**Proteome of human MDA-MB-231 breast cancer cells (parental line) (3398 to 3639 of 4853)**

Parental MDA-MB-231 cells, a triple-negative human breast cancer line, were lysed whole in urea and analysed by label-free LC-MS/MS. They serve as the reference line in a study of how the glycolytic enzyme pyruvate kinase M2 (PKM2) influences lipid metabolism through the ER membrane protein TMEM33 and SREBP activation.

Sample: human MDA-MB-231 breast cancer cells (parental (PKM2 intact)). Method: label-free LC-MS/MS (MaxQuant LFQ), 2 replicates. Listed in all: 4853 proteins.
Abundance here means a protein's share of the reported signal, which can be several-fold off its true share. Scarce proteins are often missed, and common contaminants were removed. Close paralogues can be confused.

| Rank | Gene | Protein name | Abundance (ppm) |
| --- | --- | --- | --- |
| 3398 | CCDC25 | Coiled-coil domain-containing protein 25 | 12 |
| 3399 | TIMM29 | Mitochondrial import inner membrane translocase subunit Tim29 | 12 |
| 3400 | OGFOD1 | Prolyl 3-hydroxylase OGFOD1 | 12 |
| 3401 | STEAP3 | Metalloreductase STEAP3 | 12 |
| 3402 | PRKCE/PRKCH | Protein kinase C epsilon type | 12 |
| 3403 | LYRM7 | Complex III assembly factor LYRM7 | 12 |
| 3404 | PRIM2 | DNA primase large subunit | 12 |
| 3405 | MAX | Protein max | 12 |
| 3406 | CDC23 | Cell division cycle protein 23 homolog | 12 |
| 3407 | RABGGTB | Geranylgeranyl transferase type-2 subunit beta | 12 |
| 3408 | MIPEP | Mitochondrial intermediate peptidase | 12 |
| 3409 | ABR | Active breakpoint cluster region-related protein | 12 |
| 3410 | PPHLN1 | Periphilin-1 | 12 |
| 3411 | PHLDB2 | Pleckstrin homology-like domain family B member 2 | 12 |
| 3412 | MT-ND4 | NADH-ubiquinone oxidoreductase chain 4 | 12 |
| 3413 | GSK3A | Glycogen synthase kinase-3 alpha | 12 |
| 3414 | AKAP1 | A-kinase anchor protein 1, mitochondrial | 12 |
| 3415 | TAMM41 | Phosphatidate cytidylyltransferase, mitochondrial | 12 |
| 3416 | DNAJB12 | DnaJ homolog subfamily B member 12 | 12 |
| 3417 | HYI | Putative hydroxypyruvate isomerase | 12 |
| 3418 | BCS1L | Mitochondrial chaperone BCS1 | 12 |
| 3419 | NELFCD | Negative elongation factor C/D | 12 |
| 3420 | SP3 | Transcription factor Sp3 | 12 |
| 3421 | TTC9C | Tetratricopeptide repeat protein 9C | 12 |
| 3422 | RBMS1 | RNA-binding motif, single-stranded-interacting protein 1 | 12 |
| 3423 | CCDC88A | Girdin | 12 |
| 3424 | GIT2 | ARF GTPase-activating protein GIT2 | 12 |
| 3425 | PHPT1 | 14 kDa phosphohistidine phosphatase | 12 |
| 3426 | MAP7D3 | MAP7 domain-containing protein 3 | 12 |
| 3427 | PPP6R2 | Serine/threonine-protein phosphatase 6 regulatory subunit 2 | 12 |
| 3428 | IL1RAP | Interleukin-1 receptor accessory protein | 12 |
| 3429 | BTN2A1 | Butyrophilin subfamily 2 member A1 | 12 |
| 3430 | MRPL33 | Large ribosomal subunit protein bL33m | 12 |
| 3431 | GID8 | Glucose-induced degradation protein 8 homolog | 12 |
| 3432 | GPN1 | GPN-loop GTPase 1 | 12 |
| 3433 | C8orf82 | UPF0598 protein C8orf82 | 12 |
| 3434 | ARMC6 | Armadillo repeat-containing protein 6 | 12 |
| 3435 | TOR4A | Torsin-4A | 12 |
| 3436 | SCLY | Selenocysteine lyase | 12 |
| 3437 | P3H2 | Prolyl 3-hydroxylase 2 | 11 |
| 3438 | GINM1 | Glycoprotein integral membrane protein 1 | 11 |
| 3439 | RSL24D1 | Probable ribosome biogenesis protein RLP24 | 11 |
| 3440 | CLIP2 | CAP-Gly domain-containing linker protein 2 | 11 |
| 3441 | TAF6 | Transcription initiation factor TFIID subunit 6 | 11 |
| 3442 | CEP85 | Centrosomal protein of 85 kDa | 11 |
| 3443 | MRPL18 | Large ribosomal subunit protein uL18m | 11 |
| 3444 | POLR2D | DNA-directed RNA polymerase II subunit RPB4 | 11 |
| 3445 | TRAM1 | Translocating chain-associated membrane protein 1 | 11 |
| 3446 | TMEM97 | Sigma intracellular receptor 2 | 11 |
| 3447 | RNF7 | RING-box protein 2 | 11 |
| 3448 | RRP7A | Ribosomal RNA-processing protein 7 homolog A | 11 |
| 3449 | PSME3IP1 | PSME3-interacting protein | 11 |
| 3450 | DPY19L1 | Protein C-mannosyl-transferase DPY19L1 | 11 |
| 3451 | MROH1 | Maestro heat-like repeat-containing protein family member 1 | 11 |
| 3452 | TXNL4A | Thioredoxin-like protein 4A | 11 |
| 3453 | USP48 | Ubiquitin carboxyl-terminal hydrolase 48 | 11 |
| 3454 | EGLN1 | Egl nine homolog 1 | 11 |
| 3455 | HLA-DRA | HLA class II histocompatibility antigen, DR alpha chain | 11 |
| 3456 | DCUN1D5 | DCN1-like protein 5 | 11 |
| 3457 | FRMD6 | FERM domain-containing protein 6 | 11 |
| 3458 | ESYT2 | Extended synaptotagmin-2 | 11 |
| 3459 | HINT3 | Adenosine 5'-monophosphoramidase HINT3 | 11 |
| 3460 | THUMPD3 | tRNA (guanine(6)-N(2))-methyltransferase THUMP3 | 11 |
| 3461 | NFIC | Nuclear factor 1 C-type | 11 |
| 3462 | IGFBP4 | Insulin-like growth factor-binding protein 4 | 11 |
| 3463 | MRPS24 | Small ribosomal subunit protein uS3m | 11 |
| 3464 | RAD18 | E3 ubiquitin-protein ligase RAD18 | 11 |
| 3465 | MAP7D1 | MAP7 domain-containing protein 1 | 11 |
| 3466 | ASF1B | Histone chaperone ASF1B | 11 |
| 3467 | FASTKD5 | FAST kinase domain-containing protein 5, mitochondrial | 11 |
| 3468 | CDIPT | CDP-diacylglycerol--inositol 3-phosphatidyltransferase | 11 |
| 3469 | TBCE | Tubulin-specific chaperone E | 11 |
| 3470 | CEPT1 | Choline/ethanolaminephosphotransferase 1 | 11 |
| 3471 | TMEM9B/TMEM9 | Transmembrane protein 9B | 11 |
| 3472 | TRAFD1 | TRAF-type zinc finger domain-containing protein 1 | 11 |
| 3473 | GMDS | GDP-mannose 4,6 dehydratase | 11 |
| 3474 | ITGB5 | Integrin beta-5 | 11 |
| 3475 | POLR1F | DNA-directed RNA polymerase I subunit RPA43 | 11 |
| 3476 | EIF1AD | Probable RNA-binding protein EIF1AD | 11 |
| 3477 | BICD2 | Protein bicaudal D homolog 2 | 11 |
| 3478 | NUSAP1 | Nucleolar and spindle-associated protein 1 | 11 |
| 3479 | FUNDC2 | FUN14 domain-containing protein 2 | 11 |
| 3480 | ORC5 | Origin recognition complex subunit 5 | 11 |
| 3481 | YY1 | Transcriptional repressor protein YY1 | 11 |
| 3482 | ATP2C1 | Calcium-transporting ATPase type 2C member 1 | 11 |
| 3483 | IREB2 | Iron-responsive element-binding protein 2 | 11 |
| 3484 | AACS | Acetoacetyl-CoA synthetase | 11 |
| 3485 | PACS1 | Phosphofurin acidic cluster sorting protein 1 | 11 |
| 3486 | SIL1 | Nucleotide exchange factor SIL1 | 11 |
| 3487 | PLXNA1 | Plexin-A1 | 11 |
| 3488 | IRF3 | Interferon regulatory factor 3 | 11 |
| 3489 | FHL3 | Four and a half LIM domains protein 3 | 11 |
| 3490 | GOSR1 | Golgi SNAP receptor complex member 1 | 11 |
| 3491 | MRRF | Ribosome-recycling factor, mitochondrial | 11 |
| 3492 | ALG6 | Dolichyl pyrophosphate Man9GlcNAc2 alpha-1,3-glucosyltransferase | 11 |
| 3493 | GRB10 | Growth factor receptor-bound protein 10 | 11 |
| 3494 | RHEB | GTP-binding protein Rheb | 11 |
| 3495 | INCENP | Inner centromere protein | 11 |
| 3496 | MRPL52 | Large ribosomal subunit protein mL52 | 11 |
| 3497 | ABHD11 | sn-1-specific diacylglycerol lipase ABHD11 | 11 |
| 3498 | SLC44A2 | Choline transporter-like protein 2 | 11 |
| 3499 | MCAT | Malonyl-CoA-acyl carrier protein transacylase, mitochondrial | 10 |
| 3500 | SPRYD7 | SPRY domain-containing protein 7 | 10 |
| 3501 | GNA13 | Guanine nucleotide-binding protein subunit alpha-13 | 10 |
| 3502 | NAA38 | N-alpha-acetyltransferase 38, NatC auxiliary subunit | 10 |
| 3503 | PANX1 | Pannexin-1 | 10 |
| 3504 | PRIM1 | DNA primase small subunit | 10 |
| 3505 | CEP55 | Centrosomal protein of 55 kDa | 10 |
| 3506 | PCID2 | PCI domain-containing protein 2 | 10 |
| 3507 | HMGCS1 | Hydroxymethylglutaryl-CoA synthase, cytoplasmic | 10 |
| 3508 | SFXN4 | Sideroflexin-4 | 10 |
| 3509 | USP36 | Ubiquitin carboxyl-terminal hydrolase 36 | 10 |
| 3510 | HERC5 | E3 ISG15--protein ligase HERC5 | 10 |
| 3511 | PNPLA2 | Patatin-like phospholipase domain-containing protein 2 | 10 |
| 3512 | ZNF512 | Zinc finger protein 512 | 10 |
| 3513 | HEATR3 | HEAT repeat-containing protein 3 | 10 |
| 3514 | EIF2D | Eukaryotic translation initiation factor 2D | 10 |
| 3515 | L1CAM | Neural cell adhesion molecule L1 | 10 |
| 3516 | LCMT1 | Leucine carboxyl methyltransferase 1 | 10 |
| 3517 | VPS37A | Vacuolar protein sorting-associated protein 37A | 10 |
| 3518 | MORC3 | MORC family CW-type zinc finger protein 3 | 10 |
| 3519 | LXN | Latexin | 10 |
| 3520 | TTC19 | Tetratricopeptide repeat protein 19, mitochondrial | 10 |
| 3521 | NDUFAF3 | NADH dehydrogenase [ubiquinone] 1 alpha subcomplex assembly factor 3 | 10 |
| 3522 | SERPINB8 | Serpin B8 | 10 |
| 3523 | RPS27L | Ribosomal protein eS27-like | 10 |
| 3524 | GAA | Lysosomal alpha-glucosidase | 10 |
| 3525 | DCP1A | mRNA-decapping enzyme 1A | 10 |
| 3526 | TSEN15 | tRNA-splicing endonuclease subunit Sen15 | 10 |
| 3527 | CMTM6 | CKLF-like MARVEL transmembrane domain-containing protein 6 | 10 |
| 3528 | MFN1 | Mitofusin-1 | 10 |
| 3529 | ANKZF1 | tRNA endonuclease ANKZF1 | 10 |
| 3530 | ELOA | Elongin-A | 10 |
| 3531 | TRAM2 | Translocating chain-associated membrane protein 2 | 10 |
| 3532 | ASMTL | Probable bifunctional dTTP/UTP pyrophosphatase/methyltransferase protein | 10 |
| 3533 | DCBLD2 | Discoidin, CUB and LCCL domain-containing protein 2 | 10 |
| 3534 | TOMM6 | Mitochondrial import receptor subunit TOM6 homolog | 10 |
| 3535 | ALG1 | Chitobiosyldiphosphodolichol beta-mannosyltransferase | 10 |
| 3536 | KMT2A | Histone-lysine N-methyltransferase 2A | 10 |
| 3537 | CCDC12 | Coiled-coil domain-containing protein 12 | 10 |
| 3538 | AGPAT1 | 1-acyl-sn-glycerol-3-phosphate acyltransferase alpha | 10 |
| 3539 | DNAJC19 | Mitochondrial import inner membrane translocase subunit TIM14 | 9.9 |
| 3540 | COG1 | Conserved oligomeric Golgi complex subunit 1 | 9.9 |
| 3541 | MED1 | Mediator of RNA polymerase II transcription subunit 1 | 9.9 |
| 3542 | GGH | Gamma-glutamyl hydrolase | 9.9 |
| 3543 | INTS4 | Integrator complex subunit 4 | 9.9 |
| 3544 | PRKACB | cAMP-dependent protein kinase catalytic subunit beta | 9.9 |
| 3545 | DIP2B | Disco-interacting protein 2 homolog B | 9.9 |
| 3546 | VPS13C | Intermembrane lipid transfer protein VPS13C | 9.9 |
| 3547 | LIMD1 | LIM domain-containing protein 1 | 9.9 |
| 3548 | POGLUT1 | Protein O-glucosyltransferase 1 | 9.9 |
| 3549 | RIOK1 | Serine/threonine-protein kinase RIO1 | 9.9 |
| 3550 | CCDC9 | Coiled-coil domain-containing protein 9 | 9.9 |
| 3551 | SORBS3 | Vinexin | 9.8 |
| 3552 | YIPF5 | Protein YIPF5 | 9.8 |
| 3553 | MRPL34 | Large ribosomal subunit protein bL34m | 9.8 |
| 3554 | ERGIC2 | Endoplasmic reticulum-Golgi intermediate compartment protein 2 | 9.8 |
| 3555 | FKBP15 | FK506-binding protein 15 | 9.8 |
| 3556 | DOHH | Deoxyhypusine hydroxylase | 9.8 |
| 3557 | SCAF1 | Splicing factor, arginine/serine-rich 19 | 9.8 |
| 3558 | STX3 | Syntaxin-3 | 9.7 |
| 3559 | GALNT7 | N-acetylgalactosaminyltransferase 7 | 9.7 |
| 3560 | FDXR | NADPH:adrenodoxin oxidoreductase, mitochondrial | 9.7 |
| 3561 | MECP2 | Methyl-CpG-binding protein 2 | 9.7 |
| 3562 | MEN1 | Menin | 9.7 |
| 3563 | STRN4 | Striatin-4 | 9.7 |
| 3564 | NFYC | Nuclear transcription factor Y subunit gamma | 9.7 |
| 3565 | RRP36 | Ribosomal RNA processing protein 36 homolog | 9.7 |
| 3566 | EXTL2 | Exostosin-like 2 | 9.7 |
| 3567 | PHF14 | PHD finger protein 14 | 9.7 |
| 3568 | CENPF | Centromere protein F | 9.7 |
| 3569 | RNF213 | E3 ubiquitin-protein ligase RNF213 | 9.7 |
| 3570 | CYBRD1 | Plasma membrane ascorbate-dependent reductase CYBRD1 | 9.6 |
| 3571 | NUDT9 | ADP-ribose pyrophosphatase, mitochondrial | 9.6 |
| 3572 | MAN2B1 | Lysosomal alpha-mannosidase | 9.6 |
| 3573 | MTHFD2 | Bifunctional methylenetetrahydrofolate dehydrogenase/cyclohydrolase, mitochondrial | 9.6 |
| 3574 | VKORC1L1 | Vitamin K epoxide reductase complex subunit 1-like protein 1 | 9.6 |
| 3575 | DNAJC17 | DnaJ homolog subfamily C member 17 | 9.6 |
| 3576 | MLST8 | Target of rapamycin complex subunit LST8 | 9.6 |
| 3577 | FOXRED1 | FAD-dependent oxidoreductase domain-containing protein 1 | 9.6 |
| 3578 | FERMT1 | Fermitin family homolog 1 | 9.5 |
| 3579 | RNF2 | E3 ubiquitin-protein ligase RING2 | 9.5 |
| 3580 | UBR7 | Putative E3 ubiquitin-protein ligase UBR7 | 9.5 |
| 3581 | EOGT | EGF domain-specific O-linked N-acetylglucosamine transferase | 9.5 |
| 3582 | NFXL1 | NF-X1-type zinc finger protein NFXL1 | 9.5 |
| 3583 | PCIF1 | mRNA (2'-O-methyladenosine-N(6)-)-methyltransferase | 9.5 |
| 3584 | SERF2 | Small EDRK-rich factor 2 | 9.5 |
| 3585 | SAP30 | Histone deacetylase complex subunit SAP30 | 9.5 |
| 3586 | TNFAIP2 | Tumor necrosis factor alpha-induced protein 2 | 9.5 |
| 3587 | HGH1 | Protein HGH1 homolog | 9.5 |
| 3588 | DIAPH3 | Protein diaphanous homolog 3 | 9.4 |
| 3589 | CTNNA2 | Catenin alpha-2 | 9.4 |
| 3590 | GTF2A2 | Transcription initiation factor IIA subunit 2 | 9.4 |
| 3591 | DUSP3 | Dual specificity protein phosphatase 3 | 9.4 |
| 3592 | ALDH3A2 | Aldehyde dehydrogenase family 3 member A2 | 9.4 |
| 3593 | LRRC41 | Leucine-rich repeat-containing protein 41 | 9.4 |
| 3594 | PARS2 | Probable proline--tRNA ligase, mitochondrial | 9.4 |
| 3595 | SRGAP1 | SLIT-ROBO Rho GTPase-activating protein 1 | 9.4 |
| 3596 | HIGD1A/HIGD1C | HIG1 domain family member 1A, mitochondrial | 9.4 |
| 3597 | ZMAT2 | Zinc finger matrin-type protein 2 | 9.4 |
| 3598 | CDC20 | Cell division cycle protein 20 homolog | 9.4 |
| 3599 | CCDC90B | Coiled-coil domain-containing protein 90B, mitochondrial | 9.4 |
| 3600 | MPHOSPH6 | M-phase phosphoprotein 6 | 9.4 |
| 3601 | QTRT2 | Queuine tRNA-ribosyltransferase accessory subunit 2 | 9.4 |
| 3602 | BRI3BP/ARHGEF17 | BRI3-binding protein | 9.3 |
| 3603 | RASA1 | Ras GTPase-activating protein 1 | 9.3 |
| 3604 | HSD17B8 | (3R)-3-hydroxyacyl-CoA dehydrogenase | 9.3 |
| 3605 | ADD3 | Gamma-adducin | 9.3 |
| 3606 | MICOS13 | MICOS complex subunit MIC13 | 9.3 |
| 3607 | CNOT3 | CCR4-NOT transcription complex subunit 3 | 9.2 |
| 3608 | PHKG2 | Phosphorylase b kinase gamma catalytic chain, liver/testis isoform | 9.2 |
| 3609 | ANO6 | Anoctamin-6 | 9.2 |
| 3610 | CTH | Cystathionine gamma-lyase | 9.2 |
| 3611 | SHOC2 | Leucine-rich repeat protein SHOC-2 | 9.2 |
| 3612 | CUL4A | Cullin-4A | 9.2 |
| 3613 | PEF1 | Peflin | 9.2 |
| 3614 | UBE2Q1 | Ubiquitin-conjugating enzyme E2 Q1 | 9.2 |
| 3615 | TSC22D4 | TSC22 domain family protein 4 | 9.2 |
| 3616 | GALM | Galactose mutarotase | 9.2 |
| 3617 | TNFRSF10D | Tumor necrosis factor receptor superfamily member 10D | 9.2 |
| 3618 | PM20D2 | Xaa-Arg dipeptidase | 9.2 |
| 3619 | FXN | Frataxin, mitochondrial | 9.1 |
| 3620 | AMER2 | APC membrane recruitment protein 2 | 9.1 |
| 3621 | MRPL30 | Large ribosomal subunit protein uL30m | 9.1 |
| 3622 | RAB3D | Ras-related protein Rab-3D | 9.1 |
| 3623 | RNF10 | E3 ubiquitin-protein ligase RNF10 | 9.1 |
| 3624 | PAK1 | Serine/threonine-protein kinase PAK 1 | 9.1 |
| 3625 | VPS18 | Vacuolar protein sorting-associated protein 18 homolog | 9.1 |
| 3626 | WLS | Protein wntless homolog | 9.1 |
| 3627 | GOLT1B | Vesicle transport protein GOT1B | 9.1 |
| 3628 | EEFSEC | Selenocysteine-specific elongation factor | 9.1 |
| 3629 | FADS1 | Acyl-CoA (8-3)-desaturase | 9.1 |
| 3630 | MORC2 | ATPase MORC2 | 9.1 |
| 3631 | NDUFA3 | NADH dehydrogenase [ubiquinone] 1 alpha subcomplex subunit 3 | 9 |
| 3632 | CCDC59 | Thyroid transcription factor 1-associated protein 26 | 9 |
| 3633 | DOCK9 | Dedicator of cytokinesis protein 9 | 9 |
| 3634 | CDC42EP4 | Cdc42 effector protein 4 | 9 |
| 3635 | CDK13 | Cyclin-dependent kinase 13 | 9 |
| 3636 | DDX51 | ATP-dependent RNA helicase DDX51 | 8.9 |
| 3637 | SORT1 | Sortilin | 8.9 |
| 3638 | GTF2B | Transcription initiation factor IIB | 8.9 |
| 3639 | TIGAR | Fructose-2,6-bisphosphatase TIGAR | 8.9 |